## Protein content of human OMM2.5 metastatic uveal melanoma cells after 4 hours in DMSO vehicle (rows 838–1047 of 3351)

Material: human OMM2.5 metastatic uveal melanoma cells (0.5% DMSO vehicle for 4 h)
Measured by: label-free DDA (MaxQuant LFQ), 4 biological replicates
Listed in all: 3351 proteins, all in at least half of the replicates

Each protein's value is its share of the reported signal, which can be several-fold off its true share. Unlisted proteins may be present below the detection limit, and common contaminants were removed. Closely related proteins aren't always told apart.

| Rank | Gene name | Share (%) | Found in |
| --- | --- | --- | --- |
| 838 | DDX46 | 0.021 | 4/4 |
| 839 | MRTO4 | 0.021 | 4/4 |
| 840 | SNX12 | 0.021 | 4/4 |
| 841 | RUVBL2 | 0.02 | 4/4 |
| 842 | PDAP1 | 0.02 | 4/4 |
| 843 | AHSA1 | 0.02 | 4/4 |
| 844 | SH3BP4 | 0.02 | 4/4 |
| 845 | CFL2 | 0.02 | 4/4 |
| 846 | PSPC1 | 0.02 | 4/4 |
| 847 | PDCD6IP | 0.02 | 4/4 |
| 848 | HK1 | 0.02 | 4/4 |
| 849 | GRPEL1 | 0.02 | 4/4 |
| 850 | EPRS1 | 0.02 | 4/4 |
| 851 | GUSB | 0.02 | 4/4 |
| 852 | UBE2I | 0.02 | 4/4 |
| 853 | CBX5 | 0.02 | 4/4 |
| 854 | PPP2CB | 0.02 | 4/4 |
| 855 | ARF5 | 0.02 | 4/4 |
| 856 | PCNP | 0.02 | 4/4 |
| 857 | STOML2 | 0.02 | 4/4 |
| 858 | PDHA1 | 0.02 | 4/4 |
| 859 | ATP5MG | 0.02 | 4/4 |
| 860 | USP5 | 0.02 | 4/4 |
| 861 | PSMD1 | 0.02 | 4/4 |
| 862 | COPS2 | 0.02 | 4/4 |
| 863 | SNRPA1 | 0.02 | 4/4 |
| 864 | SF3A3 | 0.02 | 4/4 |
| 865 | TRNT1 | 0.02 | 4/4 |
| 866 | SRRT | 0.02 | 4/4 |
| 867 | MLEC | 0.019 | 4/4 |
| 868 | GFPT1 | 0.019 | 4/4 |
| 869 | CYCS | 0.019 | 4/4 |
| 870 | MTCH2 | 0.019 | 4/4 |
| 871 | ERLIN2 | 0.019 | 4/4 |
| 872 | DIABLO | 0.019 | 4/4 |
| 873 | POLR2A | 0.019 | 4/4 |
| 874 | CPOX | 0.019 | 4/4 |
| 875 | WDFY1 | 0.019 | 4/4 |
| 876 | LETM1 | 0.019 | 4/4 |
| 877 | RAB14 | 0.019 | 4/4 |
| 878 | ERO1A | 0.019 | 4/4 |
| 879 | CISD2 | 0.019 | 4/4 |
| 880 | ATAD3A | 0.019 | 4/4 |
| 881 | SCARB2 | 0.019 | 4/4 |
| 882 | UQCRFS1/UQCRFS1P1 | 0.019 | 4/4 |
| 883 | PAFAH1B1 | 0.019 | 4/4 |
| 884 | PPP1CC | 0.019 | 4/4 |
| 885 | SARS1 | 0.019 | 4/4 |
| 886 | DDX18 | 0.019 | 4/4 |
| 887 | PSMD4 | 0.019 | 4/4 |
| 888 | ACOT13 | 0.019 | 4/4 |
| 889 | KTN1 | 0.019 | 4/4 |
| 890 | IDI1 | 0.019 | 4/4 |
| 891 | EBNA1BP2 | 0.019 | 4/4 |
| 892 | PSMD6 | 0.019 | 4/4 |
| 893 | SCARB1 | 0.019 | 4/4 |
| 894 | NDUFB10 | 0.019 | 4/4 |
| 895 | SRI | 0.019 | 4/4 |
| 896 | EIF5B | 0.019 | 4/4 |
| 897 | SF3B1 | 0.019 | 4/4 |
| 898 | DYNLRB1 | 0.019 | 4/4 |
| 899 | KPNA1 | 0.019 | 4/4 |
| 900 | AK1 | 0.019 | 4/4 |
| 901 | GLUD1/GLUD2 | 0.019 | 4/4 |
| 902 | TXNDC12 | 0.018 | 4/4 |
| 903 | NPC2 | 0.018 | 4/4 |
| 904 | GATD3 | 0.018 | 4/4 |
| 905 | DHCR24 | 0.018 | 4/4 |
| 906 | SMAP | 0.018 | 4/4 |
| 907 | ZNRD2 | 0.018 | 4/4 |
| 908 | PGRMC1 | 0.018 | 4/4 |
| 909 | PFDN1 | 0.018 | 4/4 |
| 910 | SRSF10/SRSF12 | 0.018 | 4/4 |
| 911 | SUMF2 | 0.018 | 4/4 |
| 912 | TMED4 | 0.018 | 4/4 |
| 913 | ARHGEF2 | 0.018 | 4/4 |
| 914 | COPA | 0.018 | 4/4 |
| 915 | NUCB1 | 0.018 | 4/4 |
| 916 | DENR | 0.018 | 4/4 |
| 917 | CDC5L | 0.018 | 4/4 |
| 918 | GNAI2 | 0.018 | 4/4 |
| 919 | MYCBP2 | 0.018 | 3/4 |
| 920 | RCC1 | 0.018 | 4/4 |
| 921 | SEC61B | 0.018 | 2/4 |
| 922 | GFM1 | 0.018 | 4/4 |
| 923 | TIAL1 | 0.018 | 4/4 |
| 924 | GNL3 | 0.018 | 4/4 |
| 925 | BLVRA | 0.018 | 4/4 |
| 926 | BZW1 | 0.018 | 4/4 |
| 927 | MYBBP1A | 0.018 | 4/4 |
| 928 | SRPRB | 0.018 | 4/4 |
| 929 | NAGK | 0.018 | 4/4 |
| 930 | UBE2D3/UBE2D2 | 0.018 | 4/4 |
| 931 | OPA1 | 0.018 | 4/4 |
| 932 | DUSP3 | 0.018 | 4/4 |
| 933 | HDAC2 | 0.018 | 4/4 |
| 934 | EEA1 | 0.018 | 4/4 |
| 935 | GTPBP4 | 0.018 | 4/4 |
| 936 | NDUFS4 | 0.018 | 4/4 |
| 937 | CPNE3 | 0.018 | 4/4 |
| 938 | PSMD8 | 0.018 | 4/4 |
| 939 | OLA1 | 0.018 | 4/4 |
| 940 | LACTB2 | 0.018 | 4/4 |
| 941 | SOD2 | 0.018 | 4/4 |
| 942 | ACTL6A | 0.017 | 4/4 |
| 943 | PGLS | 0.017 | 4/4 |
| 944 | TLN1 | 0.017 | 4/4 |
| 945 | CARHSP1 | 0.017 | 4/4 |
| 946 | LARP1 | 0.017 | 4/4 |
| 947 | SOX10 | 0.017 | 4/4 |
| 948 | AGK | 0.017 | 4/4 |
| 949 | DNAJB1 | 0.017 | 4/4 |
| 950 | SWAP70 | 0.017 | 4/4 |
| 951 | GMFB | 0.017 | 4/4 |
| 952 | PSMC5 | 0.017 | 4/4 |
| 953 | PFDN2 | 0.017 | 4/4 |
| 954 | WDR77 | 0.017 | 4/4 |
| 955 | UBA2 | 0.017 | 4/4 |
| 956 | SPCS2 | 0.017 | 4/4 |
| 957 | SDF2L1 | 0.017 | 4/4 |
| 958 | SH3BGRL3 | 0.017 | 4/4 |
| 959 | GPD2 | 0.017 | 4/4 |
| 960 | EEF1E1 | 0.017 | 4/4 |
| 961 | RSL1D1 | 0.017 | 4/4 |
| 962 | HDLBP | 0.017 | 4/4 |
| 963 | HNRNPF | 0.017 | 4/4 |
| 964 | DDX10 | 0.017 | 2/4 |
| 965 | IARS2 | 0.017 | 4/4 |
| 966 | BTF3L4 | 0.017 | 4/4 |
| 967 | RPS15 | 0.017 | 4/4 |
| 968 | UBQLN1 | 0.017 | 4/4 |
| 969 | STOM | 0.017 | 4/4 |
| 970 | PFKP | 0.017 | 4/4 |
| 971 | KPNA3 | 0.017 | 4/4 |
| 972 | UMPS | 0.017 | 4/4 |
| 973 | PTMA | 0.017 | 4/4 |
| 974 | ATXN2L | 0.017 | 4/4 |
| 975 | LRRC47 | 0.017 | 4/4 |
| 976 | CPVL | 0.017 | 4/4 |
| 977 | DHX16 | 0.017 | 4/4 |
| 978 | CCAR2 | 0.017 | 4/4 |
| 979 | TXLNA | 0.017 | 4/4 |
| 980 | IDH3A | 0.017 | 4/4 |
| 981 | CMC1 | 0.017 | 3/4 |
| 982 | EML4 | 0.017 | 4/4 |
| 983 | IFI16 | 0.017 | 4/4 |
| 984 | PPP2R2A/PPP2R2D | 0.017 | 4/4 |
| 985 | PAFAH1B2 | 0.016 | 4/4 |
| 986 | SLC1A5 | 0.016 | 4/4 |
| 987 | SLC7A5 | 0.016 | 4/4 |
| 988 | PRKAR1A | 0.016 | 4/4 |
| 989 | BRIX1 | 0.016 | 4/4 |
| 990 | ABCE1 | 0.016 | 4/4 |
| 991 | PRPF40A | 0.016 | 4/4 |
| 992 | CAPNS1 | 0.016 | 4/4 |
| 993 | TWF1 | 0.016 | 4/4 |
| 994 | RPRD1A | 0.016 | 4/4 |
| 995 | NEDD8 | 0.016 | 4/4 |
| 996 | HNRNPH2 | 0.016 | 4/4 |
| 997 | CYRIB | 0.016 | 4/4 |
| 998 | RAB5C | 0.016 | 4/4 |
| 999 | SNRPG/SNRPGP15 | 0.016 | 4/4 |
| 1000 | NDUFS1 | 0.016 | 4/4 |
| 1001 | DNM2 | 0.016 | 4/4 |
| 1002 | THRAP3 | 0.016 | 4/4 |
| 1003 | PSMD7 | 0.016 | 4/4 |
| 1004 | KARS1 | 0.016 | 4/4 |
| 1005 | OGDH | 0.016 | 4/4 |
| 1006 | GSPT1 | 0.016 | 4/4 |
| 1007 | RAB27A | 0.016 | 4/4 |
| 1008 | GDI1 | 0.016 | 4/4 |
| 1009 | ACAT2 | 0.016 | 4/4 |
| 1010 | NIT2 | 0.016 | 4/4 |
| 1011 | STAU1 | 0.016 | 4/4 |
| 1012 | SAMHD1 | 0.016 | 4/4 |
| 1013 | GRHPR | 0.016 | 4/4 |
| 1014 | DCTN1 | 0.016 | 4/4 |
| 1015 | APRT | 0.016 | 4/4 |
| 1016 | RBM14 | 0.016 | 4/4 |
| 1017 | SLC25A1 | 0.016 | 4/4 |
| 1018 | ITGB1 | 0.016 | 4/4 |
| 1019 | PSPH | 0.016 | 4/4 |
| 1020 | PGAM5 | 0.016 | 4/4 |
| 1021 | MSH2 | 0.015 | 4/4 |
| 1022 | APOO | 0.015 | 4/4 |
| 1023 | ENOPH1 | 0.015 | 4/4 |
| 1024 | SRP72 | 0.015 | 4/4 |
| 1025 | STT3A | 0.015 | 4/4 |
| 1026 | ATG3 | 0.015 | 4/4 |
| 1027 | CRKL | 0.015 | 4/4 |
| 1028 | EIF5 | 0.015 | 4/4 |
| 1029 | SDCBP | 0.015 | 4/4 |
| 1030 | AMDHD2 | 0.015 | 4/4 |
| 1031 | SEC31A | 0.015 | 4/4 |
| 1032 | BCLAF1 | 0.015 | 4/4 |
| 1033 | ANXA11 | 0.015 | 4/4 |
| 1034 | COPB2 | 0.015 | 4/4 |
| 1035 | SF3B6 | 0.015 | 4/4 |
| 1036 | LSM8 | 0.015 | 4/4 |
| 1037 | PHF5A | 0.015 | 4/4 |
| 1038 | PDS5B | 0.015 | 4/4 |
| 1039 | MSH6 | 0.015 | 4/4 |
| 1040 | CPNE1 | 0.015 | 4/4 |
| 1041 | CKS2 | 0.015 | 4/4 |
| 1042 | ESYT1 | 0.015 | 4/4 |
| 1043 | DNPH1 | 0.015 | 4/4 |
| 1044 | ACADM | 0.015 | 4/4 |
| 1045 | PPP1CB | 0.015 | 4/4 |
| 1046 | EFHD2 | 0.015 | 4/4 |
| 1047 | CHMP4B | 0.015 | 4/4 |